== mrpl8 Large ribosomal subunit protein bL17m in Neurospora crassa [Q1K8C8] ==

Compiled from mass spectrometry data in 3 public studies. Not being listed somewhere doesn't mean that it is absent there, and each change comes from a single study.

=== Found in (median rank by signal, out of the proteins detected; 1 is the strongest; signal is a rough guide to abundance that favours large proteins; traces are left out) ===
- cultured cells  no. 1200 of 3200 (2 studies, 940 to 1500)
- mycelium  no. 1400 of 3600 (1 study)
- conidia  no. 1700 of 3600 (1 study)